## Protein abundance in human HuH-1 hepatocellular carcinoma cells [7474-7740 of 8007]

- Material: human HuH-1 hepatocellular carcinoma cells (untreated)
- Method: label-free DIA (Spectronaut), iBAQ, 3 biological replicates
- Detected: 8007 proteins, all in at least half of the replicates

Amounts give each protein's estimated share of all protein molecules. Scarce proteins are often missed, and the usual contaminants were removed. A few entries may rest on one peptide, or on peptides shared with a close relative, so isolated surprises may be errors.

rank	gene name	protein	share (ppm)	found in
7474	MIIP	Migration and invasion-inhibitory protein	0.26	3/3
7475	GARRE1	Granule associated Rac and RHOG effector protein 1	0.26	3/3
7476	RANGRF	Ran guanine nucleotide release factor	0.25	3/3
7477	MYT1L	Myelin transcription factor 1-like protein	0.25	3/3
7478	ZNF669	Zinc finger protein 669	0.25	3/3
7479	PABIR2	PABIR family member 2	0.25	2/3
7480	RLF	Zinc finger protein Rlf	0.25	3/3
7481	ZDHHC18	Palmitoyltransferase ZDHHC18	0.25	3/3
7482	DNAAF2	Protein kintoun	0.25	3/3
7483	ELAC1	Zinc phosphodiesterase ELAC protein 1	0.25	3/3
7484	MYRF	Myelin regulatory factor	0.25	3/3
7485	SASH1	SAM and SH3 domain-containing protein 1	0.25	3/3
7486	SHROOM3	Protein Shroom3	0.25	3/3
7487	ZNF746	Zinc finger protein 746	0.25	3/3
7488	SLC9A8	Sodium/hydrogen exchanger 8	0.25	2/3
7489	KBTBD4	Kelch repeat and BTB domain-containing protein 4	0.25	3/3
7490	TBCK	TBC domain-containing protein kinase-like protein	0.25	2/3
7491	NDFIP2	NEDD4 family-interacting protein 2	0.25	3/3
7492	MEF2C	Myocyte-specific enhancer factor 2C	0.25	2/3
7493	CNOT6	CCR4-NOT transcription complex subunit 6	0.25	3/3
7494	CAMKMT	Calmodulin-lysine N-methyltransferase	0.25	2/3
7495	ENGASE	Cytosolic endo-beta-N-acetylglucosaminidase	0.24	3/3
7496	SMPD2	Sphingomyelin phosphodiesterase 2	0.24	3/3
7497	NBEAL1	Neurobeachin-like protein 1	0.24	3/3
7498	SYT1	Synaptotagmin-1	0.24	2/3
7499	DYNLT2B	Dynein light chain Tctex-type protein 2B	0.24	3/3
7500	SLC36A1	Proton-coupled amino acid transporter 1	0.24	3/3
7501	MAGED4	Melanoma-associated antigen D4	0.24	3/3
7502	FRY	Protein furry homolog	0.24	2/3
7503	NDST1	Bifunctional heparan sulfate N-deacetylase/N-sulfotransferase 1	0.24	3/3
7504	RGS3	Regulator of G-protein signaling 3	0.24	3/3
7505	ZNF169	Zinc finger protein 169	0.24	3/3
7506	MSH5	MutS protein homolog 5	0.24	3/3
7507	ANKIB1	Ankyrin repeat and IBR domain-containing protein 1	0.24	3/3
7508	ARHGAP26	Rho GTPase-activating protein 26	0.24	3/3
7509	MPPE1	Metallophosphoesterase 1	0.24	3/3
7510	ZBTB40	Zinc finger and BTB domain-containing protein 40	0.24	3/3
7511	NAV1	Neuron navigator 1	0.24	2/3
7512	SGO1	Shugoshin 1	0.24	2/3
7513	SETD9	SET domain-containing protein 9	0.24	2/3
7514	WASH6P	WAS protein family homolog 6	0.24	3/3
7515	NSUN7	Putative methyltransferase NSUN7	0.24	2/3
7516	TNRC6C	Trinucleotide repeat-containing gene 6C protein	0.24	3/3
7517	IL17RA	Interleukin-17 receptor A	0.23	3/3
7518	AXL	Tyrosine-protein kinase receptor UFO	0.23	3/3
7519	KDELR3	ER lumen protein-retaining receptor 3	0.23	3/3
7520	AGTPBP1	Cytosolic carboxypeptidase 1	0.23	3/3
7521	C12orf57	Protein C10	0.23	2/3
7522	CHKB	Choline/ethanolamine kinase	0.23	3/3
7523	CFAP97	Cilia- and flagella-associated protein 97	0.23	2/3
7524	DTNB	Dystrobrevin beta	0.23	3/3
7525	FAM234A	Protein FAM234A	0.23	3/3
7526	FANCA	Fanconi anemia group A protein	0.23	3/3
7527	JADE1	Protein Jade-1	0.23	3/3
7528	DALRD3	DALR anticodon-binding domain-containing protein 3	0.23	3/3
7529	SETD1B	Histone-lysine N-methyltransferase SETD1B	0.23	3/3
7530	RNF13	E3 ubiquitin-protein ligase RNF13	0.23	2/3
7531	SIPA1L1	Signal-induced proliferation-associated 1-like protein 1	0.23	3/3
7532	RC3H2	Roquin-2	0.23	3/3
7533	VEZF1	Vascular endothelial zinc finger 1	0.23	3/3
7534	TNFAIP3	Tumor necrosis factor alpha-induced protein 3	0.23	3/3
7535	C2CD2	C2 domain-containing protein 2	0.23	2/3
7536	CFAP54	Cilia- and flagella-associated protein 54	0.23	3/3
7537	KLHL21	Kelch-like protein 21	0.23	3/3
7538	BCOR	BCL-6 corepressor	0.23	3/3
7539	TRAPPC9	Trafficking protein particle complex subunit 9	0.22	3/3
7540	PPP1R13B	Apoptosis-stimulating of p53 protein 1	0.22	3/3
7541	TPCN1	Two pore channel protein 1	0.22	3/3
7542	WRAP73	WD repeat-containing protein WRAP73	0.22	3/3
7543	SEMA4B	Semaphorin-4B	0.22	3/3
7544	ITGA9	Integrin alpha-9	0.22	2/3
7545	POMT1	Protein O-mannosyl-transferase 1	0.22	3/3
7546	ST18	Suppression of tumorigenicity 18 protein	0.22	3/3
7547	NAV2	Neuron navigator 2	0.22	3/3
7548	RALGAPA2	Ral GTPase-activating protein subunit alpha-2	0.22	3/3
7549	C6orf136	Uncharacterized protein C6orf136	0.22	3/3
7550	GMIP	GEM-interacting protein	0.22	3/3
7551	SHQ1	Protein SHQ1 homolog	0.22	3/3
7552	THAP3	THAP domain-containing protein 3	0.22	3/3
7553	SRSF12	Serine/arginine-rich splicing factor 12	0.22	2/3
7554	TASP1	Threonine aspartase 1	0.22	3/3
7555	ERICH1	Glutamate-rich protein 1	0.22	3/3
7556	MRNIP	MRN complex-interacting protein	0.22	2/3
7557	CCNC	Cyclin-C	0.22	2/3
7558	TUSC3	Dolichyl-diphosphooligosaccharide--protein glycosyltransferase subunit TUSC3	0.22	3/3
7559	ANKRD42	Ankyrin repeat domain-containing protein 42	0.21	3/3
7560	ASXL1	Polycomb group protein ASXL1	0.21	3/3
7561	COL6A5	Collagen alpha-5(VI) chain	0.21	3/3
7562	ATP1B4	Protein ATP1B4	0.21	2/3
7563	SCAP	Sterol regulatory element-binding protein cleavage-activating protein	0.21	3/3
7564	IFIT5	Interferon-induced protein with tetratricopeptide repeats 5	0.21	2/3
7565	PLCL2	Inactive phospholipase C-like protein 2	0.21	3/3
7566	TRAPPC10	Trafficking protein particle complex subunit 10	0.21	3/3
7567	ITGB3	Integrin beta-3	0.21	2/3
7568	BTN2A2	Butyrophilin subfamily 2 member A2	0.21	2/3
7569	MLLT6	Protein AF-17	0.21	2/3
7570	AHI1	Jouberin	0.21	3/3
7571	LIN37	Protein lin-37 homolog	0.21	3/3
7572	ZNF43	Zinc finger protein 43	0.21	2/3
7573	TGFB1	Transforming growth factor beta-1 proprotein	0.21	2/3
7574	SNAPC2	snRNA-activating protein complex subunit 2	0.2	3/3
7575	DNAI4	Dynein axonemal intermediate chain 4	0.2	2/3
7576	MAP2K5	Dual specificity mitogen-activated protein kinase kinase 5	0.2	3/3
7577	C1orf159	Uncharacterized protein C1orf159	0.2	2/3
7578	SATB2	DNA-binding protein SATB2	0.2	2/3
7579	AWAT1	Acyl-CoA wax alcohol acyltransferase 1	0.2	2/3
7580	ITPRIPL2	Inositol 1,4,5-trisphosphate receptor-interacting protein-like 2	0.2	2/3
7581	RYR3	Ryanodine receptor 3	0.2	3/3
7582	TMCC1	Transmembrane and coiled-coil domains protein 1	0.2	3/3
7583	USP30	Ubiquitin carboxyl-terminal hydrolase 30	0.2	3/3
7584	GPR39	G-protein coupled receptor 39	0.2	2/3
7585	IQCB1	IQ calmodulin-binding motif-containing protein 1	0.2	2/3
7586	ARR3	Arrestin-C	0.2	3/3
7587	CEP350	Centrosome-associated protein 350	0.2	3/3
7588	SP2	Transcription factor Sp2	0.2	3/3
7589	ZFP64	Zinc finger protein 64	0.2	3/3
7590	C2CD2L	Phospholipid transfer protein C2CD2L	0.2	3/3
7591	INPP5F	Phosphatidylinositide phosphatase SAC2	0.2	3/3
7592	ATF3	Cyclic AMP-dependent transcription factor ATF-3	0.2	3/3
7593	ABCA3	Phospholipid-transporting ATPase ABCA3	0.19	2/3
7594	PLCH1	1-phosphatidylinositol 4,5-bisphosphate phosphodiesterase eta-1	0.19	2/3
7595	ZNF883	Zinc finger protein 883	0.19	3/3
7596	CNTNAP1	Contactin-associated protein 1	0.19	3/3
7597	TMEM132A	Transmembrane protein 132A	0.19	3/3
7598	SLC19A2	Thiamine transporter 1	0.19	3/3
7599	TFDP1	Transcription factor Dp-1	0.19	3/3
7600	HAVCR1	Hepatitis A virus cellular receptor 1	0.19	3/3
7601	FBH1	F-box DNA helicase 1	0.19	3/3
7602	RPS6KC1	Ribosomal protein S6 kinase delta-1	0.19	3/3
7603	FOXO3	Forkhead box protein O3	0.19	3/3
7604	ANKRD13A	Ankyrin repeat domain-containing protein 13A	0.19	2/3
7605	LOX	Protein-lysine 6-oxidase	0.19	2/3
7606	DENND5B	DENN domain-containing protein 5B	0.19	3/3
7607	PHLDB3	Pleckstrin homology-like domain family B member 3	0.19	2/3
7608	RLIM	E3 ubiquitin-protein ligase RLIM	0.19	3/3
7609	HOMEZ	Homeobox and leucine zipper protein Homez	0.19	2/3
7610	WDR24	GATOR2 complex protein WDR24	0.19	3/3
7611	SLC9A7	Sodium/hydrogen exchanger 7	0.19	2/3
7612	CYP4V2	Cytochrome P450 4V2	0.19	3/3
7613	TSTD2	Thiosulfate sulfurtransferase/rhodanese-like domain-containing protein 2	0.19	2/3
7614	CIB1	Calcium and integrin-binding protein 1	0.18	2/3
7615	COP1	E3 ubiquitin-protein ligase COP1	0.18	3/3
7616	DEPDC1B	DEP domain-containing protein 1B	0.18	2/3
7617	OGFOD2	2-oxoglutarate and iron-dependent oxygenase domain-containing protein 2	0.18	3/3
7618	SYDE1	Rho GTPase-activating protein SYDE1	0.18	3/3
7619	CBLC	E3 ubiquitin-protein ligase CBL-C	0.18	3/3
7620	SLC12A6	Solute carrier family 12 member 6	0.18	3/3
7621	TNIK	TRAF2 and NCK-interacting protein kinase	0.18	3/3
7622	KAT5	Histone acetyltransferase KAT5	0.18	2/3
7623	NHS	Actin remodeling regulator NHS	0.18	2/3
7624	BICRA	BRD4-interacting chromatin-remodeling complex-associated protein	0.18	3/3
7625	PPP1R9A	Neurabin-1	0.18	2/3
7626	IFIT2	Interferon-induced protein with tetratricopeptide repeats 2	0.18	2/3
7627	ZNF768	Zinc finger protein 768	0.18	3/3
7628	ZC3H10	Zinc finger CCCH domain-containing protein 10	0.18	2/3
7629	DENND6A	Protein DENND6A	0.18	3/3
7630	ZMYND19	Zinc finger MYND domain-containing protein 19	0.18	2/3
7631	MATN3	Matrilin-3	0.18	3/3
7632	SERPINA6	Corticosteroid-binding globulin	0.18	2/3
7633	TNFRSF21	Tumor necrosis factor receptor superfamily member 21	0.17	3/3
7634	TMEM47	Transmembrane protein 47	0.17	3/3
7635	RTN4RL2	Reticulon-4 receptor-like 2	0.17	3/3
7636	SNAP47	Synaptosomal-associated protein 47	0.17	3/3
7637	HSPG2	Basement membrane-specific heparan sulfate proteoglycan core protein	0.17	3/3
7638	IFT81	Intraflagellar transport protein 81 homolog	0.17	2/3
7639	MBTPS1	Membrane-bound transcription factor site-1 protease	0.17	2/3
7640	METTL6	tRNA N(3)-cytidine methyltransferase METTL6	0.17	3/3
7641	SLC38A4	Sodium-coupled neutral amino acid transporter 4	0.17	3/3
7642	TEAD3	Transcriptional enhancer factor TEF-5	0.17	3/3
7643	HGF	Hepatocyte growth factor	0.17	3/3
7644	SYTL2	Synaptotagmin-like protein 2	0.17	2/3
7645	ZNF146	Zinc finger protein OZF	0.17	3/3
7646	LYSMD3	LysM and putative peptidoglycan-binding domain-containing protein 3	0.17	2/3
7647	PCDHA2	Protocadherin alpha-2	0.17	2/3
7648	MLXIPL	Carbohydrate-responsive element-binding protein	0.17	2/3
7649	AKT3	RAC-gamma serine/threonine-protein kinase	0.17	3/3
7650	XIRP1	Xin actin-binding repeat-containing protein 1	0.17	3/3
7651	PHKA1	Phosphorylase b kinase regulatory subunit alpha, skeletal muscle isoform	0.17	3/3
7652	WDSUB1	WD repeat, SAM and U-box domain-containing protein 1	0.17	2/3
7653	CCDC82	Coiled-coil domain-containing protein 82	0.16	3/3
7654	DOP1B	Protein DOP1B	0.16	2/3
7655	SMCR8	Guanine nucleotide exchange protein SMCR8	0.16	3/3
7656	FGFR1OP2	FGFR1 oncogene partner 2	0.16	2/3
7657	TEX15	Testis-expressed protein 15	0.16	3/3
7658	KBTBD7	Kelch repeat and BTB domain-containing protein 7	0.16	3/3
7659	ERICH5	Glutamate-rich protein 5	0.16	2/3
7660	STARD9	StAR-related lipid transfer protein 9	0.16	3/3
7661	DPP6	A-type potassium channel modulatory protein DPP6	0.16	3/3
7662	SLC2A4	Solute carrier family 2, facilitated glucose transporter member 4	0.16	3/3
7663	GPRIN3	G protein-regulated inducer of neurite outgrowth 3	0.16	3/3
7664	ZKSCAN8	Zinc finger protein with KRAB and SCAN domains 8	0.16	3/3
7665	HGSNAT	Heparan-alpha-glucosaminide N-acetyltransferase	0.16	2/3
7666	NPR2	Atrial natriuretic peptide receptor 2	0.16	2/3
7667	PEX10	Peroxisome biogenesis factor 10	0.16	3/3
7668	PCDH1	Protocadherin-1	0.16	3/3
7669	PLXNC1	Plexin-C1	0.16	3/3
7670	IGFBP6	Insulin-like growth factor-binding protein 6	0.16	2/3
7671	KANSL2	KAT8 regulatory NSL complex subunit 2	0.16	3/3
7672	MAP3K1	Mitogen-activated protein kinase kinase kinase 1	0.16	3/3
7673	WRN	Bifunctional 3'-5' exonuclease/ATP-dependent helicase WRN	0.16	3/3
7674	SLC35C2	Solute carrier family 35 member C2	0.16	2/3
7675	SCML4	Sex comb on midleg-like protein 4	0.16	3/3
7676	HECTD4	Probable E3 ubiquitin-protein ligase HECTD4	0.16	3/3
7677	FAM120C	Constitutive coactivator of PPAR-gamma-like protein 2	0.16	2/3
7678	DYNC2LI1	Cytoplasmic dynein 2 light intermediate chain 1	0.16	2/3
7679	DLG3	Disks large homolog 3	0.15	3/3
7680	TRIB3	Tribbles homolog 3	0.15	3/3
7681	ICE2	Little elongation complex subunit 2	0.15	2/3
7682	BDP1	Transcription factor TFIIIB component B'' homolog	0.15	3/3
7683	KCNK12	Potassium channel subfamily K member 12	0.15	2/3
7684	MAD2L1BP	MAD2L1-binding protein	0.15	2/3
7685	ASAP2	Arf-GAP with SH3 domain, ANK repeat and PH domain-containing protein 2	0.15	3/3
7686	PNPLA8	Calcium-independent phospholipase A2-gamma	0.15	3/3
7687	RGPD5	RANBP2-like and GRIP domain-containing protein 5/6	0.15	3/3
7688	MROH1	Maestro heat-like repeat-containing protein family member 1	0.15	3/3
7689	PDCD7	Programmed cell death protein 7	0.15	2/3
7690	PAN3	PAN2-PAN3 deadenylation complex subunit PAN3	0.15	3/3
7691	RTN1	Reticulon-1	0.15	2/3
7692	AADAT	Kynurenine/alpha-aminoadipate aminotransferase, mitochondrial	0.15	2/3
7693	TMEM51	Transmembrane protein 51	0.15	3/3
7694	EVPL	Envoplakin	0.15	3/3
7695	SRF	Serum response factor	0.15	2/3
7696	B9D2	B9 domain-containing protein 2	0.15	2/3
7697	ANKRD13D	Ankyrin repeat domain-containing protein 13D	0.15	3/3
7698	DPP10	Inactive dipeptidyl peptidase 10	0.15	3/3
7699	PAQR9	Membrane progestin receptor epsilon	0.15	2/3
7700	RDH16	Retinol dehydrogenase 16	0.14	2/3
7701	KALRN	Kalirin	0.14	3/3
7702	SMUG1	Single-strand selective monofunctional uracil DNA glycosylase	0.14	2/3
7703	FGFRL1	Fibroblast growth factor receptor-like 1	0.14	2/3
7704	CLCNKB	Chloride channel protein ClC-Kb	0.14	2/3
7705	CSNK1G2	Casein kinase I isoform gamma-2	0.14	2/3
7706	PHLDB1	Pleckstrin homology-like domain family B member 1	0.14	3/3
7707	RAB11FIP2	Rab11 family-interacting protein 2	0.14	3/3
7708	PGAP4	GPI-N-acetylgalactosamine transferase PGAP4	0.14	3/3
7709	TAS2R1	Taste receptor type 2 member 1	0.14	2/3
7710	KMT2C	Histone-lysine N-methyltransferase 2C	0.14	3/3
7711	ITPR1	Inositol 1,4,5-trisphosphate-gated calcium channel ITPR1	0.14	3/3
7712	AGO4	Protein argonaute-4	0.14	3/3
7713	YAE1	Protein YAE1 homolog	0.14	3/3
7714	ZNF710	Zinc finger protein 710	0.14	2/3
7715	MCUB	Calcium uniporter regulatory subunit MCUb, mitochondrial	0.14	2/3
7716	TAPT1	Transmembrane anterior posterior transformation protein 1 homolog	0.14	3/3
7717	EPB41L4B	Band 4.1-like protein 4B	0.14	2/3
7718	ERCC8	DNA excision repair protein ERCC-8	0.14	3/3
7719	NPHP4	Nephrocystin-4	0.14	3/3
7720	TINF2	TERF1-interacting nuclear factor 2	0.14	3/3
7721	USP40	Ubiquitin carboxyl-terminal hydrolase 40	0.14	3/3
7722	CDH23	Cadherin-23	0.14	3/3
7723	PTPN13	Tyrosine-protein phosphatase non-receptor type 13	0.14	2/3
7724	EPG5	Ectopic P granules protein 5 homolog	0.13	3/3
7725	TMEM131L	Transmembrane protein 131-like	0.13	2/3
7726	MOCS1	Molybdenum cofactor biosynthesis protein 1	0.13	3/3
7727	LRP2	Low-density lipoprotein receptor-related protein 2	0.13	2/3
7728	METAP1D	Methionine aminopeptidase 1D, mitochondrial	0.13	2/3
7729	MLLT10	Protein AF-10	0.13	3/3
7730	ZNF791	Zinc finger protein 791	0.13	3/3
7731	FOSL2	Fos-related antigen 2	0.13	2/3
7732	RNF216	E3 ubiquitin-protein ligase RNF216	0.13	3/3
7733	SLC35D1	Nucleotide sugar transporter SLC35D1	0.13	2/3
7734	SLPI	Antileukoproteinase	0.13	2/3
7735	TRIM59	Tripartite motif-containing protein 59	0.13	3/3
7736	CHSY1	Chondroitin sulfate synthase 1	0.13	2/3
7737	CENPI	Centromere protein I	0.13	3/3
7738	PLA2G4D	Cytosolic phospholipase A2 delta	0.13	2/3
7739	OR6C1	Olfactory receptor 6C1	0.13	3/3
7740	SYBU	Syntabulin	0.13	3/3